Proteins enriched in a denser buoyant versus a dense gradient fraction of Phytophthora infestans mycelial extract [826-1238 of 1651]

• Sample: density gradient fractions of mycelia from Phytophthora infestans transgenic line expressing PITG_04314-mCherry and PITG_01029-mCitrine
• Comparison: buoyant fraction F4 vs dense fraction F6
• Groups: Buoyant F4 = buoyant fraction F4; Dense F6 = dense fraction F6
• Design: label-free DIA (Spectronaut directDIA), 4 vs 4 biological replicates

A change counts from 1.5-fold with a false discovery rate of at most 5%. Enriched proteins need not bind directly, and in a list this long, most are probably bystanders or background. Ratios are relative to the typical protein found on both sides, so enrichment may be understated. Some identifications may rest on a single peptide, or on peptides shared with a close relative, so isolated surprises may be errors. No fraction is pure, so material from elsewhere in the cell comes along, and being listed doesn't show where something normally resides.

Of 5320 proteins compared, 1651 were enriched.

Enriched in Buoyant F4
transmembrane protein, putative (PITG_06556): 12×, 4/4 agree; conserved hypothetical protein (PITG_01945): 12×, 4/4 agree; glutathione S-transferase, putative (PITG_05583): 12×, 4/4 agree; Phosphatidylinositol-3-phosphate5- kinase (Fab-like (PITG_06917): 12×, 4/4 agree; MMP37-like protein (PITG_09452): 12×, 4/4 agree; luminal-binding protein 3 precursor (PITG_00527): 12×, 4/4 agree; RXLR effector family protein, putative (PITG_04269): 12×, 4/4 agree; conserved hypothetical protein (PITG_18728): 12×, 4/4 agree; conserved hypothetical protein (PITG_13842): 12×, 4/4 agree; elongator complex protein, putative (PITG_02528): 11×, 4/4 agree; ras family GTPase, putative (PITG_11726): 11×, 4/4 agree; conserved hypothetical protein (PITG_03263): 11×, 4/4 agree; conserved hypothetical protein (PITG_12995): 11×, 4/4 agree; Rab18 family GTPase, putative (PITG_13809): 11×, 4/4 agree; conserved hypothetical protein (PITG_01588): 11×, 4/4 agree.
creatine kinase B-type (PITG_11046): 11×, 4/4 agree; fatty acid desaturase, putative (PITG_08704): 11×, 4/4 agree; acyl-CoA dehydrogenase, putative (PITG_02282): 11×, 4/4 agree; NADH ubiquinone oxidoreductase, putative (PITG_09015): 11×, 4/4 agree; mitochondrial Rho GTPase, putative (PITG_03832): 11×, 4/4 agree; L-gulonolactone oxidase, putative (PITG_05465): 11×, 4/4 agree; conserved hypothetical protein (PITG_13588): 11×, 4/4 agree; conserved hypothetical protein (PITG_02787): 11×, 4/4 agree; conserved hypothetical protein (PITG_11421): 11×, 4/4 agree; cytochrome c oxidase assembly protein COX11, mitochondrial precursor (PITG_10862): 11×, 4/4 agree; protein-L-isoaspartate(D-aspartate) O-methyltransferase, putative (PITG_00238): 11×, 4/4 agree; conserved hypothetical protein (PITG_02491): 11×, 4/4 agree; conserved hypothetical protein (PITG_08364): 11×, 4/4 agree; beta-lactamase-like protein (PITG_01046): 11×, 4/4 agree; coproporphyrinogen III oxidase (PITG_18298): 11×, 4/4 agree.
protein kinase, putative (PITG_02124): 11×, 4/4 agree; phosphatidylserine synthase, putative (PITG_14699): 11×, 4/4 agree; H - or Na -translocating F-type, V-type and A-type ATPase (F-ATPase) Superfamily (PITG_17747): 11×, 4/4 agree; aspartyl protease family A01A, putative (PITG_09387): 11×, 4/4 agree; ubiquitin-specific protease, putative (PITG_01314): 11×, 4/4 agree; conserved hypothetical protein (PITG_05190): 11×, 4/4 agree; conserved hypothetical protein (PITG_13396): 11×, 4/4 agree; PITG_18632: 11×, 4/4 agree; Sulfate Permease (SulP) Family (PITG_08780): 11×, 4/4 agree; conserved hypothetical protein (PITG_17596): 11×, 4/4 agree; conserved hypothetical protein (PITG_10461): 11×, 4/4 agree; dolichyl-diphosphooligosaccharide-protein glycosyltransferase subunit STT3A, putative (PITG_00632): 11×, 4/4 agree; conserved hypothetical protein (PITG_09315): 11×, 4/4 agree; conserved hypothetical protein (PITG_06423): 11×, 4/4 agree; conserved hypothetical protein (PITG_01139): 11×, 4/4 agree.
serine protease family S09X, putative (PITG_06692): 11×, 4/4 agree; Rab6 family GTPase, putative (PITG_18713): 11×, 4/4 agree; Delta(5) fatty acid desaturase, putative (PITG_01654): 11×, 4/4 agree; glucan 1,3-beta-glucosidase, putative (PITG_10218): 11×, 4/4 agree; conserved hypothetical protein (PITG_18044): 11×, 4/4 agree; conserved hypothetical protein (PITG_17035): 11×, 4/4 agree; conserved hypothetical protein (PITG_08896): 11×, 4/4 agree; conserved hypothetical protein (PITG_14816): 11×, 4/4 agree; conserved hypothetical protein (PITG_12683): 11×, 4/4 agree; ADP-ribosylation factor family (PITG_10212): 11×, 4/4 agree; signal recognition particle receptor subunit alpha (PITG_03614): 11×, 4/4 agree; transmembrane protein, putative (PITG_07660): 11×, 4/4 agree; calcineurin-like phosphoesterase, putative (PITG_09867): 11×, 4/4 agree; calcium/calmodulin dependent protein kinase, putative (PITG_08553): 11×, 4/4 agree; conserved hypothetical protein (PITG_05505): 11×, 4/4 agree.
conserved hypothetical protein (PITG_17025): 11×, 4/4 agree; conserved hypothetical protein (PITG_17097): 11×, 4/4 agree; NADH dehydrogenase flavoprotein 2, mitochondrial precursor (PITG_13683): 11×, 4/4 agree; conserved hypothetical protein (PITG_14817): 11×, 4/4 agree; secreted RxLR effector peptide protein, putative (PITG_22922): 11×, 4/4 agree; serine/threonine-protein phosphatase 2B catalytic subunit, putative (PITG_01957): 11×, 4/4 agree; Der1-like family, putative (PITG_01858): 11×, 4/4 agree; conserved hypothetical protein (PITG_09451): 11×, 4/4 agree; conserved hypothetical protein (PITG_18005): 11×, 4/4 agree; conserved hypothetical protein (PITG_07200): 11×, 4/4 agree; oxidoreductase htatip2-like protein (PITG_08131): 11×, 4/4 agree; acyl-CoA desaturase (PITG_10195): 11×, 4/4 agree; Major Facilitator Superfamily (MFS) (PITG_05426): 11×, 4/4 agree; dolichyldiphosphatase, putative (PITG_09990): 11×, 4/4 agree; conserved hypothetical protein (PITG_14989): 11×, 4/4 agree.
conserved hypothetical protein (PITG_10680): 11×, 4/4 agree; disulfide-isomerase, putative (PITG_03694): 11×, 4/4 agree; hypothetical protein (PITG_06381): 11×, 4/4 agree; conserved hypothetical protein (PITG_13064): 11×, 4/4 agree; cysteine protease family C01A, putative (PITG_02423): 11×, 4/4 agree; putative GPI mannosyltransferase (PITG_18105): 11×, 4/4 agree; conserved hypothetical protein (PITG_02734): 11×, 4/4 agree; syntaxin 7-like protein (PITG_00506): 11×, 4/4 agree; conserved hypothetical protein (PITG_03759): 11×, 4/4 agree; LETM1 and EF-hand domain-containing protein 1, putative (PITG_02515): 11×, 4/4 agree; omega-3 fatty acid desaturase, endoplasmic reticulum, putative (PITG_10063): 11×, 4/4 agree; conserved hypothetical protein (PITG_07946): 11×, 4/4 agree; conserved hypothetical protein (PITG_01673): 11×, 4/4 agree; Rab5 family GTPase, putative (PITG_20193): 11×, 4/4 agree; VAC14 family protein (PITG_08827): 10×, 4/4 agree.
glycerol-3-phosphate O-acyltransferase, putative (PITG_18707): 10×, 4/4 agree; conserved hypothetical protein (PITG_01847): 10×, 4/4 agree; homeodomain transcription factor, putative (PITG_01818): 10×, 4/4 agree; conserved hypothetical protein (PITG_15762): 10×, 3/3 agree; protein disulfide-isomerase, putative (PITG_01791): 10×, 4/4 agree; cleft lip and palate transmembrane family protein (PITG_16900): 10×, 4/4 agree; transmembrane protein, putative (PITG_15834): 10×, 4/4 agree; serine protease family S15, putative (PITG_11592): 10×, 4/4 agree; conserved hypothetical protein (PITG_11023): 10×, 4/4 agree; conserved hypothetical protein (PITG_07032): 10×, 4/4 agree; conserved hypothetical protein (PITG_18306): 10×, 4/4 agree; protein kinase, putative (PITG_07968): 10×, 4/4 agree; secreted RxLR effector peptide protein, putative (PITG_13847): 10×, 4/4 agree; conserved hypothetical protein (PITG_11650): 10×, 4/4 agree; conserved hypothetical protein (PITG_09998): 10×, 4/4 agree.
GPI mannosyltransferase 4, putative (PITG_09751): 10×, 4/4 agree; hypothetical protein (PITG_19855): 10×, 4/4 agree; glycerol-3-phosphate dehydrogenase, mitochondrial precursor (PITG_06719): 10×, 4/4 agree; protein disulfide-isomerase, putative (PITG_21378): 10×, 4/4 agree; adenylosuccinate synthetase (PITG_16736): 10×, 4/4 agree; Major Facilitator Superfamily (MFS) (PITG_07088): 10×, 4/4 agree; transmembrane protein, putative (PITG_15815): 10×, 4/4 agree; protein phosphatase 2C, putative (PITG_08751): 10×, 4/4 agree; conserved hypothetical protein (PITG_07868): 10×, 4/4 agree; sporulation induced hypothetical protein (PITG_12827): 10×, 4/4 agree; Rab21/Rab5 family GTPase, putative (PITG_15525): 10×, 4/4 agree; conserved hypothetical protein (PITG_03245): 10×, 4/4 agree; CorA Metal Ion Transporter (MIT) Family (PITG_17979): 10×, 4/4 agree; conserved hypothetical protein (PITG_14175): 10×, 4/4 agree; conserved hypothetical protein (PITG_02555): 10×, 4/4 agree.
conserved hypothetical protein (PITG_11152): 10×, 4/4 agree; conserved hypothetical protein (PITG_19095): 10×, 4/4 agree; conserved hypothetical protein (PITG_07155): 10×, 4/4 agree; voltage-dependent anion-selective channel protein, putative (PITG_17716): 10×, 4/4 agree; conserved hypothetical protein (PITG_07342): 10×, 4/4 agree; cyclopropane-fatty-acyl-phospholipid synthase (PITG_02277): 10×, 4/4 agree; conserved hypothetical protein (PITG_00314): 10×, 4/4 agree; secreted RxLR effector peptide protein, putative (PITG_09585): 10×, 4/4 agree; glycoside hydrolase, putative (PITG_15980): 10×, 4/4 agree; hypothetical protein (PITG_10029): 10×, 4/4 agree; conserved hypothetical protein (PITG_05672): 10×, 4/4 agree; glucan 1,3-beta-glucosidase, putative (PITG_09798): 9.9×, 4/4 agree; conserved hypothetical protein (PITG_11452): 9.9×, 4/4 agree; conserved hypothetical protein (PITG_10051): 9.9×, 4/4 agree; conserved hypothetical protein (PITG_01048): 9.9×, 4/4 agree.
conserved hypothetical protein (PITG_00309): 9.9×, 2/2 agree; ras-like protein (PITG_09898): 9.8×, 4/4 agree; protein kinase (PITG_04677): 9.8×, 4/4 agree; Non-selective Cation Channel-2 (NSCC2) Family (PITG_05501): 9.8×, 4/4 agree; conserved hypothetical protein (PITG_01929): 9.8×, 4/4 agree; conserved hypothetical protein (PITG_02268): 9.8×, 4/4 agree; conserved hypothetical protein (PITG_02127): 9.7×, 4/4 agree; calcium-transporting ATPase 1, endoplasmic reticulum-type, putative (PITG_09282): 9.7×, 4/4 agree; conserved hypothetical protein (PITG_08487): 9.7×, 4/4 agree; conserved hypothetical protein (PITG_05839): 9.7×, 4/4 agree; conserved hypothetical protein (PITG_03054): 9.7×, 4/4 agree; conserved hypothetical protein (PITG_02202): 9.7×, 4/4 agree; hypothetical protein (PITG_15137): 9.7×, 4/4 agree; guanylate-binding protein, putative (PITG_14818): 9.7×, 4/4 agree; conserved hypothetical protein (PITG_01313): 9.6×, 4/4 agree.
conserved hypothetical protein (PITG_01235): 9.6×, 4/4 agree; secreted RxLR effector peptide protein, putative (PITG_16705): 9.6×, 4/4 agree; trafficking protein particle complex subunit 2, putative (PITG_09430): 9.6×, 4/4 agree; conserved hypothetical protein (PITG_02273): 9.6×, 4/4 agree; conserved hypothetical protein (PITG_11019): 9.5×, 4/4 agree; conserved hypothetical protein (PITG_18305): 9.5×, 4/4 agree; mitochondrial-processing peptidase subunit alpha, putative (PITG_04726): 9.5×, 4/4 agree; Mitochondrial Protein Translocase (MPT) Family (PITG_00062): 9.5×, 4/4 agree; thioredoxin-like protein (PITG_10972): 9.5×, 4/4 agree; conserved hypothetical protein (PITG_20796): 9.5×, 4/4 agree; Rab1 family GTPase, putative (PITG_00681): 9.5×, 4/4 agree; conserved hypothetical protein (PITG_04707): 9.5×, 4/4 agree; conserved hypothetical protein (PITG_11126): 9.5×, 4/4 agree; conserved hypothetical protein (PITG_20388): 9.5×, 4/4 agree; ER degradation-enhancing alpha-mannosidase-like protein (PITG_02266): 9.5×, 4/4 agree.
pectinesterase, putative (PITG_02545): 9.4×, 4/4 agree; conserved hypothetical protein (PITG_02769): 9.4×, 4/4 agree; mitochondrial folate transporter/carrier, putative (PITG_14911): 9.4×, 4/4 agree; dolichol-phosphate mannosyltransferase (PITG_09937): 9.4×, 4/4 agree; NADH-ubiquinone oxidoreductase, putative (PITG_14863): 9.4×, 4/4 agree; vacuolar protein sorting-associated protein, putative (PITG_11723): 9.4×, 4/4 agree; mitochondrial import receptor subunit TOM70, putative (PITG_19179): 9.3×, 4/4 agree; conserved hypothetical protein (PITG_11676): 9.3×, 4/4 agree; conserved hypothetical protein (PITG_03113): 9.3×, 4/4 agree; carboxypeptidase, putative (PITG_00756): 9.3×, 4/4 agree; ras protein let-60 (PITG_03936): 9.3×, 4/4 agree; H -translocating Pyrophosphatase (H -PPase) Family (PITG_06731): 9.3×, 4/4 agree; conserved hypothetical protein (PITG_19168): 9.3×, 4/4 agree; cGMP-dependent protein kinase, putative (PITG_08304): 9.3×, 4/4 agree; conserved hypothetical protein (PITG_10005): 9.2×, 4/4 agree.
conserved hypothetical protein (PITG_14574): 9.2×, 4/4 agree; myosin-like protein (PITG_01622): 9.2×, 4/4 agree; conserved hypothetical protein (PITG_20102): 9.2×, 4/4 agree; conserved hypothetical protein (PITG_00954): 9.2×, 4/4 agree; conserved hypothetical protein (PITG_03382): 9.2×, 4/4 agree; Rab11 family GTPase, putative (PITG_21827): 9.1×, 4/4 agree; conserved hypothetical protein (PITG_18279): 9.1×, 4/4 agree; hsp70-like protein (PITG_15771): 9.1×, 4/4 agree; conserved hypothetical protein (PITG_18000): 9.1×, 4/4 agree; phosphatidylinositol synthase (PIS) (PITG_01103): 9.1×, 4/4 agree; conserved hypothetical protein (PITG_13729): 9.1×, 4/4 agree; conserved hypothetical protein (PITG_03144): 9×, 4/4 agree; cleavage induced hypothetical protein (PITG_02008): 9×, 4/4 agree; carbohydrate-binding protein, putative (PITG_18951): 9×, 4/4 agree; putative GPI-anchored serine-threonine rich hypothetical protein (PITG_11889): 9×, 4/4 agree.
conserved hypothetical protein (PITG_05561): 9×, 4/4 agree; conserved hypothetical protein (PITG_19123): 9×, 4/4 agree; conserved hypothetical protein (PITG_13651): 9×, 4/4 agree; conserved hypothetical protein (PITG_18312): 9×, 4/4 agree; calreticulin precursor (PITG_15358): 8.9×, 4/4 agree; conserved hypothetical protein (PITG_02449): 8.9×, 4/4 agree; conserved hypothetical protein (PITG_09440): 8.9×, 4/4 agree; ferrochelatase, mitochondrial precursor (PITG_14808): 8.9×, 4/4 agree; lysosomal alpha-mannosidase, putative (PITG_10031): 8.9×, 4/4 agree; conserved hypothetical protein (PITG_19107): 8.8×, 4/4 agree; secreted RxLR effector peptide protein, putative (PITG_16275): 8.8×, 4/4 agree; conserved hypothetical protein (PITG_19864): 8.8×, 4/4 agree; conserved hypothetical protein (PITG_11426): 8.8×, 4/4 agree; secreted RxLR effector peptide protein, putative (PITG_09216): 8.8×, 4/4 agree; long-chain-fatty-acid-CoA ligase, putative (PITG_11656): 8.8×, 4/4 agree.
ADP-ribosylation factor 2 (PITG_06185): 8.7×, 4/4 agree; Rab1 family GTPase (PiYpt1) (PITG_03392): 8.7×, 4/4 agree; conserved hypothetical protein (PITG_12241): 8.7×, 4/4 agree; conserved hypothetical protein (PITG_13392): 8.7×, 4/4 agree; lysophospholipid acyltransferase, putative (PITG_01330): 8.7×, 4/4 agree; conserved hypothetical protein (PITG_00049): 8.7×, 4/4 agree; conserved hypothetical protein (PITG_06359): 8.7×, 4/4 agree; conserved hypothetical protein (PITG_17326): 8.7×, 4/4 agree; U6 snRNA-associated Sm-like protein (PITG_09610): 8.6×, 4/4 agree; conserved hypothetical protein (PITG_10649): 8.6×, 4/4 agree; conserved hypothetical protein (PITG_01239): 8.6×, 4/4 agree; conserved hypothetical protein (PITG_08580): 8.6×, 4/4 agree; conserved hypothetical protein (PITG_14855): 8.6×, 4/4 agree; conserved hypothetical protein (PITG_15899): 8.6×, 2/2 agree; conserved hypothetical protein (PITG_15830): 8.6×, 4/4 agree.
conserved hypothetical protein (PITG_12984): 8.5×, 4/4 agree; conserved hypothetical protein (PITG_10142): 8.5×, 4/4 agree; putative GPI-anchored serine-threonine rich hypothetical protein (PITG_11755): 8.5×, 4/4 agree; conserved hypothetical protein (PITG_02399): 8.5×, 4/4 agree; elongation of very long chain fatty acids protein, putative (PITG_16760): 8.5×, 4/4 agree; NADH dehydrogenase (PITG_13728): 8.5×, 4/4 agree; cytochrome P450, putative (PITG_07424): 8.5×, 4/4 agree; S-adenosylmethionine mitochondrial carrier protein, putative (PITG_05637): 8.4×, 4/4 agree; short chain dehydrogenase, putative (PITG_07072): 8.4×, 4/4 agree; conserved hypothetical protein (PITG_18991): 8.4×, 4/4 agree; conserved hypothetical protein (PITG_16062): 8.4×, 4/4 agree; conserved hypothetical protein (PITG_14833): 8.4×, 4/4 agree; conserved hypothetical protein (PITG_21377): 8.4×, 4/4 agree; conserved hypothetical protein (PITG_05559): 8.4×, 4/4 agree; glycoside hydrolase, putative (PITG_01395): 8.4×, 4/4 agree.
hypothetical protein (PITG_09711): 8.4×, 4/4 agree; glycoside hydrolase, putative (PITG_10399): 8.4×, 4/4 agree; ATP-binding Cassette (ABC) Superfamily (PITG_11963): 8.4×, 4/4 agree; Drug/Metabolite Transporter (DMT) Superfamily (PITG_20146): 8.4×, 4/4 agree; aspartate-semialdehyde dehydrogenase, putative (PITG_02854): 8.4×, 4/4 agree; heme/steroid binding domain-containing protein, putative (PITG_17958): 8.3×, 4/4 agree; conserved hypothetical protein (PITG_08196): 8.3×, 4/4 agree; CDK5 regulatory subunit-associated protein 1 (PITG_07035): 8.3×, 4/4 agree; cytochrome P450, putative (PITG_06557): 8.3×, 4/4 agree; conserved hypothetical protein (PITG_15688): 8.3×, 4/4 agree; lactase-phlorizin hydrolase, putative (PITG_01462): 8.3×, 4/4 agree; conserved hypothetical protein (PITG_06853): 8.2×, 4/4 agree; conserved hypothetical protein (PITG_08059): 8.2×, 4/4 agree; phosphoglycerate mutase family protein (PITG_12279): 8.2×, 4/4 agree; Proton-dependent Oligopeptide Transporter (POT) Family (PITG_12466): 8.2×, 4/4 agree.
copine-like protein, putative (PITG_00842): 8.1×, 4/4 agree; conserved hypothetical protein (PITG_04519): 8.1×, 4/4 agree; conserved hypothetical protein (PITG_14381): 8.1×, 4/4 agree; conserved hypothetical protein (PITG_16043): 8.1×, 4/4 agree; mitochondrial inner membrane protein OXA1 (PITG_01748): 8.1×, 4/4 agree; endoplasmic reticulum-Golgi intermediate compartment protein, putative (PITG_19124): 8.1×, 4/4 agree; conserved hypothetical protein (PITG_07247): 8.1×, 4/4 agree; myosin-like protein (PITG_06322): 8×, 4/4 agree; secreted RxLR effector peptide protein, putative (PITG_14054): 8×, 4/4 agree; CDP-diacylglycerol-glycerol-3-phosphate 3-phosphatidyltransferase, putative (PITG_14966): 8×, 4/4 agree; neutral alpha-glucosidase, putative (PITG_11712): 8×, 4/4 agree; conserved hypothetical protein (PITG_14005): 8×, 4/4 agree; secreted RxLR effector peptide protein, putative (PITG_16294): 7.9×, 4/4 agree; conserved hypothetical protein (PITG_02658): 7.9×, 4/4 agree; NADH ubiquinone oxidoreductase subunit, putative (PITG_07860): 7.9×, 4/4 agree.
conserved hypothetical protein (PITG_02673): 7.8×, 4/4 agree; pyrophosphate-energized vacuolar membrane proton pump, putative (PITG_05615): 7.8×, 4/4 agree; carbohydrate esterase, putative (PITG_08056): 7.8×, 4/4 agree; ATP-binding Cassette (ABC) Superfamily (PITG_20055): 7.8×, 4/4 agree; cell 5A endo-1,4-betaglucanase, putative (PITG_08613): 7.8×, 4/4 agree; conserved hypothetical protein (PITG_11039): 7.8×, 4/4 agree; Rab2 family GTPase, putative (PITG_12574): 7.8×, 4/4 agree; conserved hypothetical protein (PITG_03927): 7.7×, 4/4 agree; conserved hypothetical protein (PITG_17245): 7.7×, 4/4 agree; conserved hypothetical protein (PITG_03842): 7.7×, 4/4 agree; adenylate kinase, putative (PITG_20775): 7.7×, 4/4 agree; histidine acid phosphatase, putative (PITG_17588): 7.7×, 2/2 agree; conserved hypothetical protein (PITG_19964): 7.7×, 4/4 agree; conserved hypothetical protein (PITG_03781): 7.6×, 4/4 agree; Mitochondrial Carrier (MC) Family (PITG_13239): 7.6×, 4/4 agree.
diphosphomevalonate decarboxylase (PITG_15778): 7.6×, 4/4 agree; conserved hypothetical protein (PITG_06430): 7.6×, 4/4 agree; protein RER1A (PITG_17042): 7.6×, 4/4 agree; cell division protein ftsZ (PITG_03373): 7.6×, 4/4 agree; hypothetical protein (PITG_00213): 7.6×, 4/4 agree; mannose-P-dolichol utilization defect 1 protein (PITG_09587): 7.6×, 4/4 agree; conserved hypothetical protein (PITG_07530): 7.5×, 4/4 agree; myosin-like protein (PITG_08306): 7.5×, 4/4 agree; conserved hypothetical protein (PITG_17814): 7.5×, 4/4 agree; long-chain fatty acid transporter, putative (PITG_14181): 7.5×, 4/4 agree; mitochondrial inner membrane protease subunit 1, putative (PITG_19771): 7.4×, 4/4 agree; regulator of chromosome condensation (RCC1)-like protein (PITG_04831): 7.4×, 4/4 agree; conserved hypothetical protein (PITG_09304): 7.4×, 4/4 agree; conserved hypothetical protein (PITG_02058): 7.4×, 4/4 agree; long-chain-fatty-acid-CoA ligase (PITG_08744): 7.3×, 4/4 agree.
conserved hypothetical protein (PITG_18167): 7.3×, 4/4 agree; conserved hypothetical protein (PITG_01715): 7.3×, 4/4 agree; elicitin-like protein (PITG_19604): 7.3×, 4/4 agree; Mitochondrial Protein Translocase (MPT) Family (PITG_03783): 7.3×, 4/4 agree; endo-1,3(4)-beta-glucanase, putative (PITG_14173): 7.2×, 4/4 agree; succinate dehydrogenase iron-sulfur protein, mitochondrial precursor (PITG_10951): 7.2×, 4/4 agree; Drug/Metabolite Transporter (DMT) Superfamily (PITG_20347): 7.2×, 4/4 agree; conserved hypothetical protein (PITG_08565): 7.2×, 4/4 agree; diacylglycerol acyltransferase, putative (PITG_03074): 7.2×, 4/4 agree; conserved hypothetical protein (PITG_16976): 7.2×, 4/4 agree; 1-acyl-sn-glycerol-3-phosphate acyltransferase, putative (PITG_02075): 7.2×, 4/4 agree; transmembrane protein, putative (PITG_12905): 7.1×, 4/4 agree; Rab7 family GTPase, putative (PITG_03148): 7.1×, 4/4 agree; putative dolichyl-phosphate beta-glucosyltransferase (PITG_06876): 7.1×, 4/4 agree; Rab8 family GTPase, putative (PITG_06328): 7.1×, 4/4 agree.
conserved hypothetical protein (PITG_09462): 7.1×, 4/4 agree; conserved hypothetical protein (PITG_14903): 7.1×, 4/4 agree; conserved hypothetical protein (PITG_06741): 7.1×, 4/4 agree; Major Facilitator Superfamily (MFS) (PITG_16103): 7×, 4/4 agree; metalloprotease family M13, putative (PITG_09870): 7×, 4/4 agree; mucin-like protein (PITG_09760): 7×, 4/4 agree; catalase-peroxidase, putative (PITG_05578): 7×, 4/4 agree; conserved hypothetical protein (PITG_10451): 7×, 4/4 agree; protein kinase, putative (PITG_02264): 6.9×, 4/4 agree; conserved hypothetical protein (PITG_10265): 6.9×, 4/4 agree; conserved hypothetical protein (PITG_07080): 6.9×, 4/4 agree; conserved hypothetical protein (PITG_18542): 6.9×, 4/4 agree; conserved hypothetical protein (PITG_07707): 6.9×, 4/4 agree; conserved hypothetical protein (PITG_20397): 6.9×, 4/4 agree; serine/threonine protein kinase (PITG_13997): 6.9×, 4/4 agree.
conserved hypothetical protein (PITG_05234): 6.9×, 4/4 agree; conserved hypothetical protein (PITG_09445): 6.8×, 4/4 agree; Mitochondrial Carrier (MC) Family (PITG_10140): 6.8×, 4/4 agree; conserved hypothetical protein (PITG_13007): 6.8×, 4/4 agree; dentin sialophosphoprotein-like protein (PITG_09768): 6.8×, 4/4 agree; synaptobrevin-like protein (PITG_07914): 6.8×, 4/4 agree; conserved hypothetical protein (PITG_18094): 6.8×, 4/4 agree; mitochondrial inner membrane protease subunit, putative (PITG_10994): 6.8×, 4/4 agree; conserved hypothetical protein (PITG_12149): 6.8×, 4/4 agree; NADH-cytochrome b5 reductase (PITG_15873): 6.8×, 4/4 agree; Amino Acid/Auxin Permease (AAAP) Family (PITG_06912): 6.7×, 4/4 agree; palmitoyltransferase, putative (PITG_02943): 6.7×, 4/4 agree; leukotriene A-4 hydrolase-like protein (PITG_15392): 6.7×, 4/4 agree; conserved hypothetical protein (PITG_03244): 6.7×, 4/4 agree; conserved hypothetical protein (PITG_17987): 6.7×, 4/4 agree.
alcohol dehydrogenase, putative (PITG_01627): 6.7×, 4/4 agree; conserved hypothetical protein (PITG_17076): 6.7×, 4/4 agree; NADH dehydrogenase flavoprotein 1, mitochondrial precursor (PITG_06815): 6.7×, 4/4 agree; conserved hypothetical protein (PITG_09593): 6.6×, 4/4 agree; aldehyde dehydrogenase, putative (PITG_11229): 6.6×, 4/4 agree; copper-transporting ATPase, putative (PITG_03295): 6.6×, 4/4 agree; protein kinase, putative (PITG_08898): 6.5×, 4/4 agree; conserved hypothetical protein (PITG_05467): 6.5×, 4/4 agree; conserved hypothetical protein (PITG_18396): 6.5×, 4/4 agree; serine protease family S54, putative (PITG_15889): 6.5×, 4/4 agree; carbohydrate-binding protein, putative (PITG_11463): 6.5×, 3/3 agree; 3-phosphoinositide-dependent protein kinase, putative (PITG_18473): 6.5×, 4/4 agree; conserved hypothetical protein (PITG_05622): 6.5×, 4/4 agree; conserved hypothetical protein (PITG_19814): 6.5×, 4/4 agree; endo-1,3(4)-beta-glucanase, putative (PITG_03750): 6.5×, 4/4 agree.
glycoside hydrolase, putative (PITG_03136): 6.4×, 4/4 agree; regulator of microtubule dynamics protein, putative (PITG_17263): 6.4×, 4/4 agree; Nitric oxide dioxygenase (Pi-NOD1) (PITG_22661): 6.4×, 4/4 agree; cytochrome P450, putative (PITG_16500): 6.4×, 4/4 agree; adhesin protein, putative (PITG_09832): 6.4×, 4/4 agree; aquaporin, putative (PITG_09193): 6.4×, 4/4 agree; gastricsin, aspartyl protease family A01A, putative (PITG_10524): 6.4×, 4/4 agree; peroxisome assembly protein, putative (PITG_18751): 6.4×, 4/4 agree; trafficking protein particle complex subunit, putative (PITG_03586): 6.3×, 4/4 agree; PITG_03757: 6.3×, 4/4 agree; choline dehydrogenase, putative (PITG_02968): 6.3×, 4/4 agree; conserved hypothetical protein (PITG_12593): 6.3×, 4/4 agree; conserved hypothetical protein (PITG_19842): 6.3×, 4/4 agree; Annexin (Annexin) Family (PITG_12156): 6.2×, 4/4 agree; glucan 1,3-beta-glucosidase, putative (PITG_00219): 6.2×, 4/4 agree.
transcript=PITG_01029-mCitrine: 6.2×, 4/4 agree; spastin and Fidgetin-like protein (PITG_03275): 6.2×, 4/4 agree; phospholipase D, Pi-sPLD-like-1 (PITG_18185): 6.2×, 4/4 agree; ribosomal RNA large subunit methyltransferase N, putative (PITG_02797): 6.2×, 4/4 agree; phospho-2-dehydro-3-deoxyheptonate aldolase (PITG_19096): 6.1×, 4/4 agree; NADPH-cytochrome P450 reductase, putative (PITG_10160): 6.1×, 4/4 agree; conserved hypothetical protein (PITG_08992): 6.1×, 4/4 agree; atlastin-like protein (PITG_19247): 6.1×, 3/3 agree; ADP-ribosylation factor-related protein, putative (PITG_09507): 6×, 4/4 agree; conserved hypothetical protein (PITG_18458): 6×, 4/4 agree; conserved hypothetical protein (PITG_09723): 6×, 4/4 agree; carbohydrate esterase, putative (PITG_17257): 5.9×, 4/4 agree; putative GPI-anchored serine-rich hypothetical protein (PITG_11689): 5.9×, 4/4 agree; vacuolar protein sorting-associated protein, putative (PITG_05667): 5.9×, 4/4 agree; conserved hypothetical protein (PITG_01315): 5.9×, 4/4 agree.
ATP synthase subunit O, putative (PITG_15526): 5.9×, 4/4 agree; ras family GTPase, putative (PITG_01946): 5.9×, 4/4 agree; conserved hypothetical protein (PITG_08817): 5.9×, 4/4 agree; conserved hypothetical protein (PITG_01973): 5.9×, 4/4 agree; trafficking protein particle complex subunit 3 (PITG_13986): 5.8×, 4/4 agree; conserved hypothetical protein (PITG_16226): 5.8×, 4/4 agree; vacuolar amino acid transporter, putative (PITG_06611): 5.8×, 4/4 agree; conserved hypothetical protein (PITG_03458): 5.8×, 4/4 agree; trafficking protein particle complex subunit 6B (PITG_00953): 5.8×, 4/4 agree; NADH dehydrogenase iron-sulfur protein 8, mitochondrial precursor (PITG_14612): 5.8×, 4/4 agree; secreted RxLR effector peptide protein, avr3a (PITG_14371): 5.8×, 4/4 agree; serine/threonine-protein phosphatase 2A regulatory subunit B', putative (PITG_03711): 5.8×, 4/4 agree; conserved hypothetical protein (PITG_07243): 5.8×, 4/4 agree; secreted RxLR effector peptide protein, putative (PITG_16233): 5.7×, 4/4 agree; secretory protein OPEL (PITG_05156): 5.7×, 4/4 agree.
carbohydrate-binding protein, putative (PITG_03095): 5.7×, 4/4 agree; conserved hypothetical protein (PITG_07727): 5.7×, 4/4 agree; bZIP transcription factor, putative (PITG_09279): 5.7×, 4/4 agree; H/ACA ribonucleoprotein complex subunit 3 (PITG_18717): 5.7×, 4/4 agree; conserved hypothetical protein (PITG_01047): 5.6×, 4/4 agree; Cation Diffusion Facilitator (CDF) Family (PITG_20313): 5.6×, 4/4 agree; conserved hypothetical protein (PITG_05764): 5.6×, 4/4 agree; conserved hypothetical protein (PITG_00763): 5.6×, 4/4 agree.